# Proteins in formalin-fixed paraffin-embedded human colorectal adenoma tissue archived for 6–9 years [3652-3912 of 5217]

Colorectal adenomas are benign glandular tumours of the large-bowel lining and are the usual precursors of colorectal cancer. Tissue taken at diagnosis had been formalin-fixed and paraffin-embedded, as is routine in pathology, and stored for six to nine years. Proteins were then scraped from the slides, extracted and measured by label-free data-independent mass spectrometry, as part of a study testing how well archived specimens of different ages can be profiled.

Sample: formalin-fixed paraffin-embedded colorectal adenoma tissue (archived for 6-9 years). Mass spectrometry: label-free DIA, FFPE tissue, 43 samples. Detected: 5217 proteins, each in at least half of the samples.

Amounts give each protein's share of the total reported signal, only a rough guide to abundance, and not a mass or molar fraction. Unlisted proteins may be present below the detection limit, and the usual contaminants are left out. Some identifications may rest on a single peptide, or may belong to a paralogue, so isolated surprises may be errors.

Tetraspanin-6 (TSPAN6): 18 ppm; Peptidyl-tRNA hydrolase 2, mitochondrial (PTRH2): 18 ppm; Serine/threonine-protein kinase PRP4 homolog (PRP4K): 18 ppm; NF-X1-type zinc finger protein NFXL1 (NFXL1): 18 ppm; Cytochrome P450 3A5 (CYP3A5): 18 ppm; Ras-related protein Rab-23 (RAB23): 18 ppm; Dipeptidyl peptidase 9 (DPP9): 18 ppm; TBC1 domain family member 9B (TBC1D9B): 17 ppm; NF-kappa-B inhibitor beta (NFKBIB): 17 ppm; HEAT repeat-containing protein 5B (HEATR5B): 17 ppm; Ganglioside GM2 activator (GM2A): 17 ppm; Alpha-2-macroglobulin receptor-associated protein (LRPAP1): 17 ppm; Methionine--tRNA ligase, mitochondrial (MARS2): 17 ppm; Myotubularin (MTM1): 17 ppm; Nucleolar GTP-binding protein 2 (GNL2): 17 ppm; Phosphoserine phosphatase (PSPH): 17 ppm; Chromodomain-helicase-DNA-binding protein 1-like (CHD1L): 17 ppm; Coiled-coil domain-containing protein 25 (CCDC25): 17 ppm; Exosome complex component CSL4 (EXOSC1): 17 ppm; ADP-ribosylation factor-like protein 6-interacting protein 4 (ARL6IP4): 17 ppm; BAG family molecular chaperone regulator 3 (BAG3): 17 ppm; Cytoskeleton-associated protein 5 (CKAP5): 17 ppm; Calcium/calmodulin-dependent protein kinase type 1D (CAMK1D): 17 ppm; Sorting nexin-18 (SNX18): 17 ppm; Peroxisomal targeting signal 1 receptor (PEX5): 17 ppm; Peptidyl-prolyl cis-trans isomerase G (PPIG): 17 ppm; Transcription and mRNA export factor ENY2 (ENY2): 17 ppm; DnaJ homolog subfamily B member 6 (DNAJB6): 17 ppm.
PH-interacting protein (PHIP): 17 ppm; E3 ubiquitin-protein ligase DTX3L (DTX3L): 17 ppm; Drebrin (DBN1): 17 ppm; Vacuolar protein sorting-associated protein 52 homolog (VPS52): 17 ppm; Protein IMPACT (IMPACT): 17 ppm; Probable aminopeptidase NPEPL1 (NPEPL1): 17 ppm; RalBP1-associated Eps domain-containing protein 1 (REPS1): 17 ppm; Proteasome subunit beta type-5 (PSMB5): 17 ppm; ADP-ribosylation factor-binding protein GGA2 (GGA2): 17 ppm; Transmembrane emp24 domain-containing protein 3 (TMED3): 17 ppm; Angio-associated migratory cell protein (AAMP): 17 ppm; Protein farnesyltransferase/geranylgeranyltransferase type-1 subunit alpha (FNTA): 17 ppm; Small ribosomal subunit protein uS10m (MRPS10): 17 ppm; Protein NCBP2AS2 (NCBP2AS2): 17 ppm; Transmembrane protein 141 (TMEM141): 17 ppm; FERM, ARHGEF and pleckstrin domain-containing protein 2 (FARP2): 17 ppm; Cell death regulator Aven (AVEN): 17 ppm; Cell cycle control protein 50A (TMEM30A): 17 ppm; Centrosomal protein of 170 kDa protein B (CEP170B): 17 ppm; Active regulator of SIRT1 (RPS19BP1): 17 ppm; Arginyl-tRNA--protein transferase 1 (ATE1): 17 ppm; Ras-related protein Rab-35 (RAB35): 17 ppm; Fructose-1,6-bisphosphatase isozyme 2 (FBP2): 17 ppm; Tetraspanin-15 (TSPAN15): 17 ppm; IgG receptor FcRn large subunit p51 (FCGRT): 17 ppm; Regulatory-associated protein of mTOR (RPTOR): 17 ppm; Translation initiation factor eIF2B subunit gamma (EIF2B3): 17 ppm; Integrator complex subunit 13 (INTS13): 17 ppm.
NLR family member X1 (NLRX1): 17 ppm; Inositol 1,4,5-trisphosphate-gated calcium channel ITPR3 (ITPR3): 17 ppm; NADH dehydrogenase [ubiquinone] 1 alpha subcomplex assembly factor 8 (NDUFAF8): 17 ppm; F-box only protein 22 (FBXO22): 17 ppm; Extracellular matrix protein 1 (ECM1): 17 ppm; Damage-control phosphatase ARMT1 (ARMT1): 17 ppm; Protein phosphatase 1F (PPM1F): 17 ppm; PDZ and LIM domain protein 2 (PDLIM2): 17 ppm; Diacylglycerol kinase alpha (DGKA): 17 ppm; Telomerase protein component 1 (TEP1): 17 ppm; TP53-regulated inhibitor of apoptosis 1 (TRIAP1): 17 ppm; 1,4-alpha-glucan-branching enzyme (GBE1): 17 ppm; Sulfiredoxin-1 (SRXN1): 17 ppm; Alanine aminotransferase 1 (GPT): 17 ppm; Beta-catenin-interacting protein 1 (CTNNBIP1): 17 ppm; TBC1 domain family member 2A (TBC1D2): 17 ppm; Inositol hexakisphosphate and diphosphoinositol-pentakisphosphate kinase 2 (PPIP5K2): 17 ppm; Probable ATP-dependent RNA helicase DDX10 (DDX10): 17 ppm; Calpain-9 (CAPN9): 17 ppm; Mitochondrial import inner membrane translocase subunit Tim29 (TIMM29): 17 ppm; Ubiquitin-like modifier-activating enzyme 5 (UBA5): 17 ppm; Biogenesis of lysosome-related organelles complex 1 subunit 3 (BLOC1S3): 17 ppm; REST corepressor 3 (RCOR3): 17 ppm; Cadherin-13 (CDH13): 17 ppm; CREB-regulated transcription coactivator 1 (CRTC1): 17 ppm; Oxysterol-binding protein-related protein 2 (OSBPL2): 17 ppm; Bridging integrator 3 (BIN3): 17 ppm; E3 ubiquitin-protein ligase RNF31 (RNF31): 17 ppm.
NADH-cytochrome b5 reductase 2 (CYB5R2): 17 ppm; RNA polymerase II subunit A C-terminal domain phosphatase SSU72 (SSU72): 17 ppm; A-kinase anchor protein 13 (AKAP13): 17 ppm; DnaJ homolog subfamily B member 2 (DNAJB2): 17 ppm; VPS35 endosomal protein-sorting factor-like (VPS35L): 17 ppm; FYVE, RhoGEF and PH domain containing 4 (FGD4): 17 ppm; Epidermal growth factor receptor kinase substrate 8 (EPS8): 17 ppm; Rab GTPase-binding effector protein 2 (RABEP2): 17 ppm; Cytohesin-3 (CYTH3/CYTH2): 17 ppm; Threonylcarbamoyladenosine tRNA methylthiotransferase (CDKAL1): 17 ppm; Nucleolar protein 9 (NOP9): 17 ppm; Coiled-coil-helix-coiled-coil-helix domain-containing protein 5 (CHCHD5): 17 ppm; Armadillo repeat-containing protein 8 (ARMC8): 17 ppm; Intercellular adhesion molecule 1 (ICAM1): 17 ppm; Brefeldin A-inhibited guanine nucleotide-exchange protein 3 (ARFGEF3): 17 ppm; GPALPP motifs-containing protein 1 (GPALPP1): 17 ppm; F-box-like/WD repeat-containing protein TBL1XR1 (TBL1XR1): 17 ppm; POU domain, class 2, transcription factor 1 (POU2F1): 17 ppm; 17-beta-hydroxysteroid dehydrogenase type 2 (HSD17B2): 17 ppm; Epidermal growth factor receptor (EGFR): 17 ppm; Cleavage stimulation factor subunit 1 (CSTF1): 17 ppm; Rho GTPase-activating protein 26 (ARHGAP26): 17 ppm; DnaJ homolog subfamily C member 10 (DNAJC10): 17 ppm; Integrin alpha-M (ITGAM): 17 ppm; Coiled-coil domain-containing protein 50 (CCDC50): 17 ppm; Inositol polyphosphate 5-phosphatase OCRL (OCRL): 17 ppm; Vesicle transport protein USE1 (USE1): 17 ppm; OTU domain-containing protein 4 (OTUD4): 17 ppm.
Plasma membrane calcium-transporting ATPase 4 (ATP2B4): 17 ppm; Protein adenylyltransferase SelO, mitochondrial (SELENOO): 17 ppm; Transcription initiation factor TFIID subunit 7 (TAF7): 16 ppm; TBC1 domain family member 17 (TBC1D17): 16 ppm; Glutathione hydrolase 5 proenzyme (GGT5): 16 ppm; Prostamide/prostaglandin F synthase (PRXL2B): 16 ppm; SWI/SNF-related matrix-associated actin-dependent regulator of chromatin subfamily A member 4 (SMARCA4): 16 ppm; Complement C5 (C5): 16 ppm; WD repeat and FYVE domain-containing protein 1 (WDFY1): 16 ppm; Protein capicua homolog (CIC): 16 ppm; Zinc finger protein ZPR1 (ZPR1): 16 ppm; N-alpha-acetyltransferase 20 (NAA20): 16 ppm; Protein FAM91A1 (FAM91A1): 16 ppm; Protein cordon-bleu (COBL): 16 ppm; Integrin beta-2 (ITGB2): 16 ppm; Lysophosphatidylserine lipase ABHD12 (ABHD12): 16 ppm; WD repeat-containing protein 44 (WDR44): 16 ppm; Nipped-B-like protein (NIPBL): 16 ppm; MUC1: 16 ppm; General transcription factor 3C polypeptide 4 (GTF3C4): 16 ppm; Protein FAM83E (FAM83E): 16 ppm; WD repeat-containing protein 3 (WDR3): 16 ppm; Rab GTPase-binding effector protein 1 (RABEP1): 16 ppm; Probable ATP-dependent RNA helicase DDX41 (DDX41): 16 ppm; ATP synthase subunit s, mitochondrial (DMAC2L): 16 ppm; Antigen peptide transporter 2 (TAP2): 16 ppm; Prolyl 4-hydroxylase subunit alpha-1 (P4HA1): 16 ppm; Peroxidasin homolog (PXDN): 16 ppm.
Hydroxymethylglutaryl-CoA synthase, cytoplasmic (HMGCS1): 16 ppm; Mitochondrial glutathione transporter SLC25A40 (SLC25A40): 16 ppm; Neuroendocrine convertase 1 (PCSK1): 16 ppm; DNA polymerase subunit gamma-1 (POLG): 16 ppm; N(6)-adenosine-methyltransferase catalytic subunit METTL3 (METTL3): 16 ppm; Heat shock 70 kDa protein 13 (HSPA13): 16 ppm; Protein MON2 homolog (MON2): 16 ppm; Apolipoprotein B-100 (APOB): 16 ppm; Geranylgeranyl transferase type-2 subunit alpha (RABGGTA): 16 ppm; Small ribosomal subunit protein bS6m (MRPS6): 16 ppm; Aminomethyltransferase, mitochondrial (AMT): 16 ppm; Transmembrane protein 177 (TMEM177): 16 ppm; Neuroguidin (NGDN): 16 ppm; SUN domain-containing protein 2 (SUN2): 16 ppm; Receptor-interacting serine/threonine-protein kinase 1 (RIPK1): 16 ppm; NADPH oxidase organizer 1 (NOXO1): 16 ppm; ADP-ribose glycohydrolase OARD1 (OARD1): 16 ppm; WD repeat-containing protein 55 (WDR55): 16 ppm; F-BAR domain only protein 2 (FCHO2): 16 ppm; Hexokinase-3 (HK3): 16 ppm; Zinc finger protein ubi-d4 (DPF2): 16 ppm; Serine-protein kinase ATM (ATM): 16 ppm; Serine protease HTRA1 (HTRA1): 16 ppm; Ras-related protein Rab-19 (RAB19): 16 ppm; Vesicle transport through interaction with t-SNAREs homolog 1B (VTI1B): 16 ppm; AF4/FMR2 family member 4 (AFF4): 16 ppm; Ribonucleoside-diphosphate reductase large subunit (RRM1): 16 ppm; Coagulation factor XIII A chain (F13A1): 16 ppm.
Nuclear cap-binding protein subunit 3 (NCBP3): 16 ppm; NFX1-type zinc finger-containing protein 1 (ZNFX1): 16 ppm; L-fucose kinase (FCSK): 16 ppm; Glycogen [starch] synthase, muscle (GYS1): 16 ppm; Nucleolar pre-ribosomal-associated protein 1 (URB1): 16 ppm; Mini-chromosome maintenance complex-binding protein (MCMBP): 16 ppm; DNA-directed RNA polymerase II subunit RPB3 (POLR2C): 16 ppm; Receptor tyrosine-protein kinase erbB-2 (ERBB2): 16 ppm; Stabilin-1 (STAB1): 16 ppm; V-type proton ATPase subunit D (ATP6V1D): 16 ppm; N-acylethanolamine-hydrolyzing acid amidase (NAAA): 16 ppm; Protein kinase C delta type (PRKCD): 16 ppm; Chloride channel CLIC-like protein 1 (CLCC1): 16 ppm; Vacuolar protein sorting-associated protein 26B (VPS26B): 16 ppm; Nitric oxide synthase-interacting protein (NOSIP): 16 ppm; TBC1 domain family member 23 (TBC1D23): 16 ppm; Mannose-6-phosphate isomerase (MPI): 16 ppm; Nucleolar protein 4-like (NOL4L): 16 ppm; Large ribosomal subunit protein bL12m (MRPL12): 16 ppm; Protein phosphatase 1 regulatory subunit 14D (PPP1R14D): 16 ppm; Bcl2-associated agonist of cell death (BAD): 16 ppm; Leucine rich repeat containing 41 (LRRC41): 16 ppm; Rho guanine nucleotide exchange factor 7 (ARHGEF7): 16 ppm; Putative heat shock protein HSP 90-beta 4 (HSP90AB4P): 16 ppm; Transcriptional regulator QRICH1 (QRICH1): 16 ppm; Eukaryotic translation initiation factor 2D (EIF2D): 16 ppm; Peptidyl-prolyl cis-trans isomerase C (PPIC): 16 ppm; Xaa-Pro aminopeptidase 3 (XPNPEP3): 16 ppm.
B-cell lymphoma/leukemia 10 (BCL10): 16 ppm; Insulin-like growth factor-binding protein 7 (IGFBP7): 16 ppm; DNA topoisomerase 3-beta-1 (TOP3B): 16 ppm; Major centromere autoantigen B (CENPB): 16 ppm; E3 ubiquitin-protein ligase RNF213 (RNF213): 16 ppm; Zinc finger protein 512 (ZNF512): 16 ppm; FERM domain-containing protein 8 (FRMD8): 16 ppm; Mitochondrial coenzyme A diphosphatase NUDT8 (NUDT8): 16 ppm; F-box/LRR-repeat protein 8 (FBXL8): 16 ppm; Elongator complex protein 1 (ELP1): 16 ppm; Symplekin (SYMPK): 16 ppm; Protein mono-ADP-ribosyltransferase PARP10 (PARP10): 16 ppm; Protein LTV1 homolog (LTV1): 16 ppm; SUN domain-containing protein 1 (SUN1): 16 ppm; Phosphatidylserine synthase 1 (PTDSS1): 16 ppm; RNA-binding protein 26 (RBM26): 16 ppm; Iron-sulfur cluster co-chaperone protein HscB (HSCB): 16 ppm; F-box/SPRY domain-containing protein 1 (FBXO45): 16 ppm; Mitochondrial amidoxime reducing component 2 (MTARC2): 16 ppm; Collagen alpha-1(XV) chain (COL15A1): 16 ppm; HLA class II histocompatibility antigen, DQ beta 1 chain (HLA-DQB1): 16 ppm; Pumilio homolog 3 (PUM3): 16 ppm; Protein unc-93 homolog B1 (UNC93B1): 16 ppm; Telomeric repeat-binding factor 2-interacting protein 1 (TERF2IP): 16 ppm; Iron-sulfur clusters transporter ABCB7, mitochondrial (ABCB7): 16 ppm; Poly(A) RNA polymerase, mitochondrial (MTPAP): 16 ppm; NHL repeat-containing protein 2 (NHLRC2): 16 ppm; UDP-N-acetylglucosamine--dolichyl-phosphate N-acetylglucosaminephosphotransferase (DPAGT1): 16 ppm.
Vacuolar protein sorting-associated protein 53 homolog (VPS53): 16 ppm; RNA-binding protein FXR2 (FXR2): 16 ppm; Zinc finger protein 428 (ZNF428): 16 ppm; CB1 cannabinoid receptor-interacting protein 1 (CNRIP1): 16 ppm; ARF GTPase-activating protein GIT1 (GIT1): 16 ppm; CCR4-NOT transcription complex subunit 9 (CNOT9): 16 ppm; Erbin (ERBIN): 16 ppm; SH2 domain-containing protein 4A (SH2D4A): 16 ppm; N-alpha-acetyltransferase 25, NatB auxiliary subunit (NAA25): 16 ppm; Huntingtin (HTT): 16 ppm; Wolframin (WFS1): 16 ppm; DNA (cytosine-5)-methyltransferase 1 (DNMT1): 16 ppm; Zinc finger protein 703 (ZNF703): 15 ppm; Glutamyl-tRNA(Gln) amidotransferase subunit B, mitochondrial (GATB): 15 ppm; E3 ubiquitin-protein ligase TRIP12 (TRIP12): 15 ppm; Xaa-Arg dipeptidase (PM20D2): 15 ppm; Transmembrane protein 54 (TMEM54): 15 ppm; Polynucleotide 5'-hydroxyl-kinase NOL9 (NOL9): 15 ppm; Deoxynucleotidyltransferase terminal-interacting protein 2 (DNTTIP2): 15 ppm; Maspardin (SPG21): 15 ppm; Pericentriolar material 1 protein (PCM1): 15 ppm; Kelch-like ECH-associated protein 1 (KEAP1): 15 ppm; Leucine-rich repeat-containing protein 40 (LRRC40): 15 ppm; Ribosome biogenesis protein BMS1 homolog (BMS1): 15 ppm; Splicing regulator ARVCF (ARVCF): 15 ppm; Kinesin-like protein KIF1C (KIF1C): 15 ppm; Protein strawberry notch homolog 1 (SBNO1): 15 ppm; Nucleolar complex protein 3 homolog (NOC3L): 15 ppm.
DNA topoisomerase 2-alpha (TOP2A): 15 ppm; Beta-1-syntrophin (SNTB1): 15 ppm; ATP-dependent RNA helicase DDX24 (DDX24): 15 ppm; COP9 signalosome complex subunit 2 (COPS2): 15 ppm; Autophagy protein 5 (ATG5): 15 ppm; Signal transducer and activator of transcription 5B (STAT5B): 15 ppm; Caspase-8 (CASP8): 15 ppm; [F-actin]-monooxygenase MICAL2 (MICAL2): 15 ppm; PAT complex subunit CCDC47 (CCDC47): 15 ppm.